PI 38:4

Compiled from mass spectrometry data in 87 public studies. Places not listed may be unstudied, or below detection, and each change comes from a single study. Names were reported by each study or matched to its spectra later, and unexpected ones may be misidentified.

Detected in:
- blood plasma (Homo sapiens) — 10 studies
- liver (Mus musculus) — 10 studies
- skeletal muscle (Mus musculus) — 5 studies
- blood serum (Homo sapiens) — 4 studies
- brain (Mus musculus) — 4 studies
- kidney (Mus musculus) — 4 studies
- blood plasma (Mus musculus) — 4 studies
- heart (Mus musculus) — 4 studies
- blood serum (Mus musculus) — 4 studies
- cerebral cortex (Mus musculus) — 4 studies
- retina (Mus musculus) — 3 studies
- sciatic nerve (Mus musculus) — 3 studies
- Huh-7 Lok cells (Homo sapiens) — 2 studies
- skeletal muscle (Homo sapiens) — 2 studies
- small intestine (Mus musculus) — 2 studies
- testis (Mus musculus) — 2 studies
- white adipose tissue (Mus musculus) — 2 studies
- RAW264.7 cells (Mus musculus) — 2 studies
- cecal contents (Mus musculus) — 2 studies
- basal ganglia (Mus musculus) — 2 studies
- cerebellum (Mus musculus) — 2 studies
- hippocampus (Mus musculus) — 2 studies
- hypothalamus (Mus musculus) — 2 studies
- medulla (Mus musculus) — 2 studies
- midbrain (Mus musculus) — 2 studies
- olfactory bulb (Mus musculus) — 2 studies
- pons (Mus musculus) — 2 studies
- thalamus (Mus musculus) — 2 studies
- right ventricle (Ovis aries) — 2 studies
- eggs (Aedes albopictus) — 1 study
- duodenum (Canis lupus familiaris) — 1 study
- blood plasma (Canis lupus familiaris) — 1 study
- whole body (Haemonchus contortus) — 1 study
- HEK293 cells (Homo sapiens) — 1 study
- MDA-MB-468 cells (Homo sapiens) — 1 study
- adipocytes (Homo sapiens) — 1 study
- urine (Homo sapiens) — 1 study
- white adipose tissue (Homo sapiens) — 1 study
- Huh7 cells (Homo sapiens) — 1 study
- vitreous humor (Homo sapiens) — 1 study
- subcutaneous adipose tissue (Homo sapiens) — 1 study
- GSC 8-11 cells (Homo sapiens) — 1 study
- pancreatic cyst fluid (Homo sapiens) — 1 study
- muscle (Homo sapiens) — 1 study
- liver (Homo sapiens) — 1 study
- BT-549 cells (Homo sapiens) — 1 study
- cerebrospinal fluid (Homo sapiens) — 1 study
- prostate (Homo sapiens) — 1 study
- 22Rv1 cells (Homo sapiens) — 1 study
- BE(1)N cells (Homo sapiens) — 1 study
- BE(2) cells (Homo sapiens) — 1 study
- CHLA-122 cells (Homo sapiens) — 1 study
- CHLA-136 cells (Homo sapiens) — 1 study
- CHLA-15 cells (Homo sapiens) — 1 study
- CHLA-20 cells (Homo sapiens) — 1 study
- COG-N-144 cells (Homo sapiens) — 1 study
- COG-N-145 cells (Homo sapiens) — 1 study
- hepatocytes (Homo sapiens) — 1 study
- umbilical cord blood plasma (Homo sapiens) — 1 study
- cord blood plasma (Homo sapiens) — 1 study
- brain organoids (Homo sapiens) — 1 study
- HEK293T cells (Homo sapiens) — 1 study
- HCT116 spheroids (Homo sapiens) — 1 study
- HT-29 spheroids (Homo sapiens) — 1 study
- A549-ACE2 cells (Homo sapiens) — 1 study
- Hep3B cells (Homo sapiens) — 1 study
- C2C12 cells (Mus musculus) — 1 study
- adrenal gland (Mus musculus) — 1 study
- brown adipose tissue (Mus musculus) — 1 study
- ear skin (Mus musculus) — 1 study
- eye (Mus musculus) — 1 study
- feces (Mus musculus) — 1 study
- epididymal white adipose tissue (Mus musculus) — 1 study
- dorsal root ganglion (Mus musculus) — 1 study
- epididymal adipose tissue (Mus musculus) — 1 study
- gastroesophageal junction (Mus musculus) — 1 study
- colon (Mus musculus) — 1 study
- lung (Mus musculus) — 1 study
- pancreas (Mus musculus) — 1 study
- spleen (Mus musculus) — 1 study
- stomach (Mus musculus) — 1 study
- entorhinal cortex (Mus musculus) — 1 study
- primary visual cortex (Mus musculus) — 1 study
- cortical neurons (Mus musculus) — 1 study
- activated B cells (Mus musculus) — 1 study
- CH12 cells (Mus musculus) — 1 study
- spinal cord (Mus musculus) — 1 study
- Neuro2A cells (Mus musculus) — 1 study
- embryonic cerebral cortex (Mus musculus) — 1 study
- embryonic brain hemisphere (Mus musculus) — 1 study
- CD4+ T cells (Mus musculus) — 1 study
- portal vein plasma (Mus musculus) — 1 study
- distal colon (Rattus norvegicus) — 1 study
- colon (Rattus norvegicus) — 1 study
- intestinal neoplasm (Rattus norvegicus) — 1 study
- blood plasma (Rattus norvegicus) — 1 study

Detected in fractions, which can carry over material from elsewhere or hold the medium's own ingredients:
- corpus luteum, lipid droplets (Bos taurus) — 1 study
- RAW264.7 cells, dense microsomes (Mus musculus) — 1 study
- RAW264.7 cells, mitochondria (Mus musculus) — 1 study
- RAW264.7 cells, nucleus (Mus musculus) — 1 study
- RAW264.7 cells, plasma membrane (Mus musculus) — 1 study
- skeletal muscle, mitochondria (Mus musculus) — 1 study
- gastrocnemius muscle, mitochondria (Rattus norvegicus) — 1 study

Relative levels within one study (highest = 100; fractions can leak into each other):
- Mus musculus: liver 100, pancreas 72, brain 35, kidney 33, down to white adipose tissue 5
- Mus musculus: olfactory bulb 100, hypothalamus 71, medulla 61, cerebellum 60, down to hippocampus 38

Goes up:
- high-fat diet vs chow diet, both with plain water — serum of adult male C57BL/6 mice — 1.7x (n=11)
- esophageal adenocarcinoma vs healthy normal esophagus — esophageal biopsy tissue from patients — 1.9x (n=10)
- cerulenin (IC50, 48 h) vs control — human HCT 116 colorectal cancer spheroids — 2.1x (n=5)

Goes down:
- diabetic (type 1 diabetes) vs non-diabetic — plasma of 36-week-old non-obese diabetic (NOD) mice — 2.5x (n=30)
- cirrhosis vs normal liver histology — blood plasma from adult patients undergoing surgery — 1.6x (n=20)
- prednisolone (3 days) vs before treatment — blood plasma of fasted adult Beagle dogs in the prednisolone study — 2.2x (n=8)
- tetracosactide (25 weeks) vs before treatment — blood plasma of fasted adult Beagle dogs in the tetracosactide study — 1.6x (n=6)
- Fads2 knockout vs wild type — brown adipose tissue of 8-10 week old male C57BL/6J mice — 2.5x (n=3)
- Fads2 knockout vs wild type — ear skin of 8-10 week old male C57BL/6J mice — 1.5x (n=3)
- Fads2 knockout vs wild type — eye of 8-10 week old male C57BL/6J mice — 2x (n=3)
- border region 3 h after ischemia/reperfusion vs sham control — left ventricle heart tissue of mice — 1.6x (n=6)
- ketamine anesthesia vs cervical dislocation — liver of adult male C57BL/6J mice — 1.6x (n=8)

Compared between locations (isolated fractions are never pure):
- olfactory bulb vs cerebral cortex — brain regions of 92-week-old wild-type C57BL/6N mice — 2.5x higher (n=15)
- white adipose tissue vs liver — Mus musculus — 13x lower (n=3)